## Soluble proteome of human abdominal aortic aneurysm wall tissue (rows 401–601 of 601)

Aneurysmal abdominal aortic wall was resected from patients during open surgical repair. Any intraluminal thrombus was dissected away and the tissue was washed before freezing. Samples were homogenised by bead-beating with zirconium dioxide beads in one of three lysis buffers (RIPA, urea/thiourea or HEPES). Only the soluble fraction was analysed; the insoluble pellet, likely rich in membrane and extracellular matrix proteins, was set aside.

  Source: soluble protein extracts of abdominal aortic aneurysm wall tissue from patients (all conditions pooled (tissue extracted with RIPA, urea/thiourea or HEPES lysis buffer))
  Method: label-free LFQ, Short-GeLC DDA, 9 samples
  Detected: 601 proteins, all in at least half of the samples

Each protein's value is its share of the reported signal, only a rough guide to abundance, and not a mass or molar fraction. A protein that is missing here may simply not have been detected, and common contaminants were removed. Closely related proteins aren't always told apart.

{"symbol": "CCT7", "protein": "T-complex protein 1 subunit eta", "share (%)": 0.016}
{"symbol": "ASAH1", "protein": "Acid ceramidase", "share (%)": 0.016}
{"symbol": "COL4A2", "protein": "Collagen alpha-2(IV) chain", "share (%)": 0.016}
{"symbol": "HLA-B", "protein": "HLA class I histocompatibility antigen, B alpha chain", "share (%)": 0.016}
{"symbol": "LAMC1", "protein": "Laminin subunit gamma-1", "share (%)": 0.016}
{"symbol": "RPS7", "protein": "Small ribosomal subunit protein eS7", "share (%)": 0.016}
{"symbol": "HSD17B10", "protein": "3-hydroxyacyl-CoA dehydrogenase type-2", "share (%)": 0.016}
{"symbol": "CCT3", "protein": "T-complex protein 1 subunit gamma", "share (%)": 0.016}
{"symbol": "RAB2A", "protein": "Ras-related protein Rab-2A", "share (%)": 0.015}
{"symbol": "KCTD12", "protein": "BTB/POZ domain-containing protein KCTD12", "share (%)": 0.015}
{"symbol": "FLNB", "protein": "Filamin-B", "share (%)": 0.015}
{"symbol": "LTA4H", "protein": "Leukotriene A-4 hydrolase", "share (%)": 0.015}
{"symbol": "ANXA11", "protein": "Annexin A11", "share (%)": 0.015}
{"symbol": "G6PD", "protein": "Glucose-6-phosphate 1-dehydrogenase", "share (%)": 0.015}
{"symbol": "PDXK", "protein": "Pyridoxal kinase", "share (%)": 0.015}
{"symbol": "GSR", "protein": "Glutathione reductase, mitochondrial", "share (%)": 0.015}
{"symbol": "MYL12B/MYL12A", "protein": "Myosin regulatory light chain 12B", "share (%)": 0.015}
{"symbol": "LAMB1", "protein": "Laminin subunit beta-1", "share (%)": 0.014}
{"symbol": "PSMA1", "protein": "Proteasome subunit alpha type-1", "share (%)": 0.014}
{"symbol": "ANXA7", "protein": "Annexin A7", "share (%)": 0.014}
{"symbol": "ERO1A", "protein": "ERO1-like protein alpha", "share (%)": 0.014}
{"symbol": "RPL10A", "protein": "Large ribosomal subunit protein uL1", "share (%)": 0.014}
{"symbol": "RAB5C", "protein": "Ras-related protein Rab-5C", "share (%)": 0.014}
{"symbol": "XRCC5", "protein": "X-ray repair cross-complementing protein 5", "share (%)": 0.014}
{"symbol": "HEXB", "protein": "Beta-hexosaminidase subunit beta", "share (%)": 0.014}
{"symbol": "ACTR1A", "protein": "Alpha-centractin", "share (%)": 0.014}
{"symbol": "ACADVL", "protein": "Very long-chain specific acyl-CoA dehydrogenase, mitochondrial", "share (%)": 0.014}
{"symbol": "RNASE3", "protein": "Eosinophil cationic protein", "share (%)": 0.014}
{"symbol": "ERP44", "protein": "Endoplasmic reticulum resident protein 44", "share (%)": 0.014}
{"symbol": "RPS4X", "protein": "Small ribosomal subunit protein eS4, X isoform", "share (%)": 0.014}
{"symbol": "PGM1", "protein": "Phosphoglucomutase-1", "share (%)": 0.014}
{"symbol": "EMILIN1", "protein": "EMILIN-1", "share (%)": 0.014}
{"symbol": "UBE2N", "protein": "Ubiquitin-conjugating enzyme E2 N", "share (%)": 0.014}
{"symbol": "FH", "protein": "Fumarate hydratase, mitochondrial", "share (%)": 0.014}
{"symbol": "MACROH2A1", "protein": "Core histone macro-H2A.1", "share (%)": 0.014}
{"symbol": "SDHA", "protein": "Succinate dehydrogenase [ubiquinone] flavoprotein subunit, mitochondrial", "share (%)": 0.014}
{"symbol": "F9", "protein": "Coagulation factor IX", "share (%)": 0.013}
{"symbol": "ARL6IP5", "protein": "PRA1 family protein 3", "share (%)": 0.013}
{"symbol": "SET/SETSIP", "protein": "Protein SET", "share (%)": 0.013}
{"symbol": "C1R", "protein": "Complement C1r subcomponent", "share (%)": 0.013}
{"symbol": "ITGB1", "protein": "Integrin beta-1", "share (%)": 0.013}
{"symbol": "PSMA4", "protein": "Proteasome subunit alpha type-4", "share (%)": 0.013}
{"symbol": "NCL", "protein": "Nucleolin", "share (%)": 0.013}
{"symbol": "CYRIB", "protein": "CYFIP-related Rac1 interactor B", "share (%)": 0.013}
{"symbol": "SEPTIN11", "protein": "Septin-11", "share (%)": 0.013}
{"symbol": "PTGIS", "protein": "Prostacyclin synthase", "share (%)": 0.013}
{"symbol": "IDH1", "protein": "Isocitrate dehydrogenase [NADP] cytoplasmic", "share (%)": 0.013}
{"symbol": "HADHB", "protein": "Trifunctional enzyme subunit beta, mitochondrial", "share (%)": 0.012}
{"symbol": "LAMA4", "protein": "Laminin subunit alpha-4", "share (%)": 0.012}
{"symbol": "VWF", "protein": "von Willebrand factor", "share (%)": 0.012}
{"symbol": "UQCRC1", "protein": "Cytochrome b-c1 complex subunit 1, mitochondrial", "share (%)": 0.012}
{"symbol": "RAB11B/RAB11A", "protein": "Ras-related protein Rab-11B", "share (%)": 0.012}
{"symbol": "PYGB", "protein": "Glycogen phosphorylase, brain form", "share (%)": 0.012}
{"symbol": "ST13P4/ST13", "protein": "Putative protein FAM10A4", "share (%)": 0.012}
{"symbol": "HSD17B12", "protein": "Very-long-chain 3-oxoacyl-CoA reductase", "share (%)": 0.012}
{"symbol": "CAND1", "protein": "Cullin-associated NEDD8-dissociated protein 1", "share (%)": 0.012}
{"symbol": "RAB14", "protein": "Ras-related protein Rab-14", "share (%)": 0.012}
{"symbol": "CES1", "protein": "Liver carboxylesterase 1", "share (%)": 0.012}
{"symbol": "ATL3", "protein": "Atlastin-3", "share (%)": 0.012}
{"symbol": "APRT", "protein": "Adenine phosphoribosyltransferase", "share (%)": 0.012}
{"symbol": "CD44", "protein": "CD44 antigen", "share (%)": 0.012}
{"symbol": "ECHS1", "protein": "Enoyl-CoA hydratase, mitochondrial", "share (%)": 0.012}
{"symbol": "SFPQ", "protein": "Splicing factor, proline- and glutamine-rich", "share (%)": 0.012}
{"symbol": "CAPNS1", "protein": "Calpain small subunit 1", "share (%)": 0.012}
{"symbol": "CLIC4", "protein": "Chloride intracellular channel protein 4", "share (%)": 0.011}
{"symbol": "ATP6V1A", "protein": "V-type proton ATPase catalytic subunit A", "share (%)": 0.011}
{"symbol": "MYO1C", "protein": "Unconventional myosin-Ic", "share (%)": 0.011}
{"symbol": "CCT5", "protein": "T-complex protein 1 subunit epsilon", "share (%)": 0.011}
{"symbol": "ARHGAP1", "protein": "Rho GTPase-activating protein 1", "share (%)": 0.011}
{"symbol": "ARPC5", "protein": "Actin-related protein 2/3 complex subunit 5", "share (%)": 0.011}
{"symbol": "STIP1", "protein": "Stress-induced-phosphoprotein 1", "share (%)": 0.011}
{"symbol": "CCT6A", "protein": "T-complex protein 1 subunit zeta", "share (%)": 0.011}
{"symbol": "WARS1", "protein": "Tryptophan--tRNA ligase, cytoplasmic", "share (%)": 0.011}
{"symbol": "UGP2", "protein": "UTP--glucose-1-phosphate uridylyltransferase", "share (%)": 0.011}
{"symbol": "HNRNPM", "protein": "Heterogeneous nuclear ribonucleoprotein M", "share (%)": 0.011}
{"symbol": "C7", "protein": "Complement component C7", "share (%)": 0.011}
{"symbol": "TMEM43", "protein": "Transmembrane protein 43", "share (%)": 0.011}
{"symbol": "PHB1", "protein": "Prohibitin 1", "share (%)": 0.011}
{"symbol": "APEX1", "protein": "DNA repair nuclease/redox regulator APEX1", "share (%)": 0.011}
{"symbol": "PROS1", "protein": "Vitamin K-dependent protein S", "share (%)": 0.011}
{"symbol": "ATP6V1B2", "protein": "V-type proton ATPase subunit B, brain isoform", "share (%)": 0.011}
{"symbol": "PALLD", "protein": "Palladin", "share (%)": 0.011}
{"symbol": "LGALS3BP", "protein": "Galectin-3-binding protein", "share (%)": 0.011}
{"symbol": "LRP1", "protein": "Prolow-density lipoprotein receptor-related protein 1", "share (%)": 0.011}
{"symbol": "VPS35", "protein": "Vacuolar protein sorting-associated protein 35", "share (%)": 0.011}
{"symbol": "CD36", "protein": "Platelet glycoprotein 4", "share (%)": 0.011}
{"symbol": "PDLIM7", "protein": "PDZ and LIM domain protein 7", "share (%)": 0.011}
{"symbol": "PFKL", "protein": "ATP-dependent 6-phosphofructokinase, liver type", "share (%)": 0.01}
{"symbol": "AP2A2", "protein": "AP-2 complex subunit alpha-2", "share (%)": 0.01}
{"symbol": "ADH5", "protein": "Alcohol dehydrogenase class-3", "share (%)": 0.01}
{"symbol": "ALDH2", "protein": "Aldehyde dehydrogenase, mitochondrial", "share (%)": 0.01}
{"symbol": "ESYT1", "protein": "Extended synaptotagmin-1", "share (%)": 0.01}
{"symbol": "SND1", "protein": "Staphylococcal nuclease domain-containing protein 1", "share (%)": 0.01}
{"symbol": "KPNB1", "protein": "Importin subunit beta-1", "share (%)": 0.01}
{"symbol": "RRBP1", "protein": "Ribosome-binding protein 1", "share (%)": 0.01}
{"symbol": "RSU1", "protein": "Ras suppressor protein 1", "share (%)": 0.01}
{"symbol": "CD14", "protein": "Monocyte differentiation antigen CD14", "share (%)": 0.01}
{"symbol": "CCT8", "protein": "T-complex protein 1 subunit theta", "share (%)": 0.01}
{"symbol": "DHX9", "protein": "ATP-dependent RNA helicase A", "share (%)": 0.01}
{"symbol": "AP2B1", "protein": "AP-2 complex subunit beta", "share (%)": 0.01}
{"symbol": "APOA4", "protein": "Apolipoprotein A-IV", "share (%)": 0.01}
{"symbol": "AHCY", "protein": "Adenosylhomocysteinase", "share (%)": 0.01}
{"symbol": "PLIN3", "protein": "Perilipin-3", "share (%)": 0.01}
{"symbol": "PPP2R1A", "protein": "Serine/threonine-protein phosphatase 2A 65 kDa regulatory subunit A alpha isoform", "share (%)": 0.01}
{"symbol": "PSMB2", "protein": "Proteasome subunit beta type-2", "share (%)": 0.0099}
{"symbol": "SLC2A1", "protein": "Solute carrier family 2, facilitated glucose transporter member 1", "share (%)": 0.0097}
{"symbol": "GLO1", "protein": "Lactoylglutathione lyase", "share (%)": 0.0096}
{"symbol": "SYNCRIP", "protein": "Heterogeneous nuclear ribonucleoprotein Q", "share (%)": 0.0095}
{"symbol": "DARS1", "protein": "Aspartate--tRNA ligase, cytoplasmic", "share (%)": 0.0094}
{"symbol": "LAMB2", "protein": "Laminin subunit beta-2", "share (%)": 0.0094}
{"symbol": "CTSZ", "protein": "Cathepsin Z", "share (%)": 0.0093}
{"symbol": "COPG1", "protein": "Coatomer subunit gamma-1", "share (%)": 0.0092}
{"symbol": "ERP29", "protein": "Endoplasmic reticulum resident protein 29", "share (%)": 0.0091}
{"symbol": "GDI1", "protein": "Rab GDP dissociation inhibitor alpha", "share (%)": 0.0091}
{"symbol": "TUFM", "protein": "Elongation factor Tu, mitochondrial", "share (%)": 0.0091}
{"symbol": "HSD17B4", "protein": "Peroxisomal multifunctional enzyme type 2", "share (%)": 0.009}
{"symbol": "IGHV5-51", "protein": "Immunoglobulin heavy variable 5-51", "share (%)": 0.009}
{"symbol": "PGM2", "protein": "Phosphopentomutase", "share (%)": 0.0089}
{"symbol": "RPS8", "protein": "Small ribosomal subunit protein eS8", "share (%)": 0.0088}
{"symbol": "ANPEP", "protein": "Aminopeptidase N", "share (%)": 0.0087}
{"symbol": "HAGH", "protein": "Hydroxyacylglutathione hydrolase, mitochondrial", "share (%)": 0.0087}
{"symbol": "PARVA", "protein": "Alpha-parvin", "share (%)": 0.0086}
{"symbol": "SQOR", "protein": "Sulfide:quinone oxidoreductase, mitochondrial", "share (%)": 0.0086}
{"symbol": "LMNB1", "protein": "Lamin-B1", "share (%)": 0.0086}
{"symbol": "PPA1", "protein": "Inorganic pyrophosphatase", "share (%)": 0.0085}
{"symbol": "OLFML1", "protein": "Olfactomedin-like protein 1", "share (%)": 0.0085}
{"symbol": "F12", "protein": "Coagulation factor XII", "share (%)": 0.0083}
{"symbol": "HNRNPR", "protein": "Heterogeneous nuclear ribonucleoprotein R", "share (%)": 0.0083}
{"symbol": "TUBB6", "protein": "Tubulin beta-6 chain", "share (%)": 0.0083}
{"symbol": "LRRC59", "protein": "Leucine-rich repeat-containing protein 59", "share (%)": 0.0083}
{"symbol": "IGHV3-43D/IGHV3-9", "protein": "Immunoglobulin heavy variable 3-43D", "share (%)": 0.0082}
{"symbol": "PTPRC", "protein": "Receptor-type tyrosine-protein phosphatase C", "share (%)": 0.0081}
{"symbol": "EPB42", "protein": "Protein 4.2", "share (%)": 0.008}
{"symbol": "ARL8B/ARL8A", "protein": "ADP-ribosylation factor-like protein 8B", "share (%)": 0.008}
{"symbol": "ITGA2B", "protein": "Integrin alpha-IIb", "share (%)": 0.0079}
{"symbol": "SOD3", "protein": "Extracellular superoxide dismutase [Cu-Zn]", "share (%)": 0.0079}
{"symbol": "PEPD", "protein": "Xaa-Pro dipeptidase", "share (%)": 0.0079}
{"symbol": "CKB", "protein": "Creatine kinase B-type", "share (%)": 0.0078}
{"symbol": "TXNRD1", "protein": "Thioredoxin reductase 1, cytoplasmic", "share (%)": 0.0078}
{"symbol": "MMP9", "protein": "Matrix metalloproteinase-9", "share (%)": 0.0077}
{"symbol": "GPD1", "protein": "Glycerol-3-phosphate dehydrogenase [NAD(+)], cytoplasmic", "share (%)": 0.0077}
{"symbol": "ACAA2", "protein": "3-ketoacyl-CoA thiolase, mitochondrial", "share (%)": 0.0076}
{"symbol": "AZGP1", "protein": "Zinc-alpha-2-glycoprotein", "share (%)": 0.0075}
{"symbol": "ILF2", "protein": "Interleukin enhancer-binding factor 2", "share (%)": 0.0075}
{"symbol": "RPL30", "protein": "Large ribosomal subunit protein eL30", "share (%)": 0.0075}
{"symbol": "RPS2", "protein": "Small ribosomal subunit protein uS5", "share (%)": 0.0072}
{"symbol": "TCP1", "protein": "T-complex protein 1 subunit alpha", "share (%)": 0.0071}
{"symbol": "COMT", "protein": "Catechol O-methyltransferase", "share (%)": 0.0071}
{"symbol": "ATIC", "protein": "Bifunctional purine biosynthesis protein ATIC", "share (%)": 0.0071}
{"symbol": "DES", "protein": "Desmin", "share (%)": 0.007}
{"symbol": "SSB", "protein": "Lupus La protein", "share (%)": 0.0069}
{"symbol": "UGGT1", "protein": "UDP-glucose:glycoprotein glucosyltransferase 1", "share (%)": 0.0068}
{"symbol": "SNX2", "protein": "Sorting nexin-2", "share (%)": 0.0067}
{"symbol": "ARF4", "protein": "ADP-ribosylation factor 4", "share (%)": 0.0067}
{"symbol": "ADD1", "protein": "Alpha-adducin", "share (%)": 0.0066}
{"symbol": "APEH", "protein": "Acylamino-acid-releasing enzyme", "share (%)": 0.0066}
{"symbol": "PA2G4", "protein": "Proliferation-associated protein 2G4", "share (%)": 0.0065}
{"symbol": "OGDH", "protein": "2-oxoglutarate dehydrogenase complex component E1", "share (%)": 0.0065}
{"symbol": "FASN", "protein": "Fatty acid synthase", "share (%)": 0.0065}
{"symbol": "DDX3X", "protein": "ATP-dependent RNA helicase DDX3X", "share (%)": 0.0065}
{"symbol": "OTUB1", "protein": "Ubiquitin thioesterase OTUB1", "share (%)": 0.0065}
{"symbol": "GRHPR", "protein": "Glyoxylate reductase/hydroxypyruvate reductase", "share (%)": 0.0064}
{"symbol": "RPL9", "protein": "Large ribosomal subunit protein uL6", "share (%)": 0.0063}
{"symbol": "ATP2A2", "protein": "Sarcoplasmic/endoplasmic reticulum calcium ATPase 2", "share (%)": 0.0062}
{"symbol": "GGT5", "protein": "Glutathione hydrolase 5 proenzyme", "share (%)": 0.0061}
{"symbol": "VDAC3", "protein": "Non-selective voltage-gated ion channel VDAC3", "share (%)": 0.0061}
{"symbol": "MAPK1", "protein": "Mitogen-activated protein kinase 1", "share (%)": 0.006}
{"symbol": "ANXA3", "protein": "Annexin A3", "share (%)": 0.006}
{"symbol": "EEF1B2", "protein": "Elongation factor 1-beta", "share (%)": 0.0059}
{"symbol": "MYOF", "protein": "Myoferlin", "share (%)": 0.0059}
{"symbol": "CYBB", "protein": "NADPH oxidase 2", "share (%)": 0.0058}
{"symbol": "PYGL", "protein": "Glycogen phosphorylase, liver form", "share (%)": 0.0056}
{"symbol": "MYO1D", "protein": "Unconventional myosin-Id", "share (%)": 0.0056}
{"symbol": "COPB1", "protein": "Coatomer subunit beta", "share (%)": 0.0056}
{"symbol": "AP1B1", "protein": "AP-1 complex subunit beta-1", "share (%)": 0.0054}
{"symbol": "ITGAM", "protein": "Integrin alpha-M", "share (%)": 0.0054}
{"symbol": "TNXB", "protein": "Tenascin XB", "share (%)": 0.0052}
{"symbol": "DDX1", "protein": "ATP-dependent RNA helicase DDX1", "share (%)": 0.0052}
{"symbol": "COPA", "protein": "Coatomer subunit alpha", "share (%)": 0.0051}
{"symbol": "UGDH", "protein": "UDP-glucose 6-dehydrogenase", "share (%)": 0.0051}
{"symbol": "DNM2", "protein": "Dynamin-2", "share (%)": 0.0051}
{"symbol": "PCYOX1", "protein": "Prenylcysteine oxidase 1", "share (%)": 0.005}
{"symbol": "NAP1L1", "protein": "Nucleosome assembly protein 1-like 1", "share (%)": 0.005}
{"symbol": "HK1", "protein": "Hexokinase-1", "share (%)": 0.0049}
{"symbol": "ACSL1", "protein": "Long-chain-fatty-acid--CoA ligase 1", "share (%)": 0.0048}
{"symbol": "LMAN2", "protein": "Vesicular integral-membrane protein VIP36", "share (%)": 0.0047}
{"symbol": "APOL1", "protein": "Apolipoprotein L1", "share (%)": 0.0047}
{"symbol": "DYNC1H1", "protein": "Cytoplasmic dynein 1 heavy chain 1", "share (%)": 0.0046}
{"symbol": "CORO1B", "protein": "Coronin-1B", "share (%)": 0.0045}
{"symbol": "ATP1A1", "protein": "Sodium/potassium-transporting ATPase subunit alpha-1", "share (%)": 0.0044}
{"symbol": "MMP12", "protein": "Macrophage metalloelastase", "share (%)": 0.0044}
{"symbol": "PTPN6", "protein": "Tyrosine-protein phosphatase non-receptor type 6", "share (%)": 0.0044}
{"symbol": "ACO1", "protein": "Cytoplasmic aconitate hydratase", "share (%)": 0.0043}
{"symbol": "PDCD6IP", "protein": "Programmed cell death 6-interacting protein", "share (%)": 0.0043}
{"symbol": "RHOG", "protein": "Rho-related GTP-binding protein RhoG", "share (%)": 0.0041}
{"symbol": "AP2A1", "protein": "AP-2 complex subunit alpha-1", "share (%)": 0.004}
{"symbol": "PTPA", "protein": "Serine/threonine-protein phosphatase 2A activator", "share (%)": 0.0039}
{"symbol": "ATP5F1C", "protein": "ATP synthase F(1) complex subunit gamma, mitochondrial", "share (%)": 0.0037}
{"symbol": "IGFALS", "protein": "Insulin-like growth factor-binding protein complex acid labile subunit", "share (%)": 0.0033}
{"symbol": "PECAM1", "protein": "Platelet endothelial cell adhesion molecule", "share (%)": 0.0031}
{"symbol": "PGM5", "protein": "Phosphoglucomutase-like protein 5", "share (%)": 0.0015}